# Arabidopsis thaliana VTI12 Vesicle transport v-SNARE 12

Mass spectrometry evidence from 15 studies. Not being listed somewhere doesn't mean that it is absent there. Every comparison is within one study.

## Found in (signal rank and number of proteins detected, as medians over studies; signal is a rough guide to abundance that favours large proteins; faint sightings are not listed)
shoot: no. 1900 of 6100 (2 studies, 1400 to 2400)
root: no. 2600 of 7100 (4 studies, 1600 to 3200)
seed: no. 3000 of 7800 (1 study)
seedling: no. 2500 of 5600 (6 studies, 1400 to 3600)
whole plant: no. 3600 of 8300 (2 studies, 2800 to 4300)

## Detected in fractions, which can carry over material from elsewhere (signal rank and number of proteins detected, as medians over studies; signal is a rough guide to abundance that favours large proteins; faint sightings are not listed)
cultured cells, clathrin-coated vesicles: no. 640 of 3400 (1 study)
seed, monosomes: no. 920 of 6300 (1 study)
seed, polysomes: no. 1100 of 5300 (1 study)

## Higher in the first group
nitrogen starvation vs control with nitrogen, in atg5 knockout, in Arabidopsis thaliana plants: 6.3-fold (n=4)
nitrogen starvation vs control with nitrogen, in atg7 knockout, in Arabidopsis thaliana plants: 4.2-fold (n=4)
nitrogen starvation vs control with nitrogen, in atg8 nine-gene mutant, in Arabidopsis thaliana plants: 3.6-fold (n=4)

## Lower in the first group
48 h white light vs 0 h (etiolated), in whole seedlings of Arabidopsis thaliana Col-0 grown 3 days in the dark: 2.1-fold (n=3)
light-grown vs dark-grown, in Arabidopsis thaliana cell suspension cultures: 1.6-fold (n=4)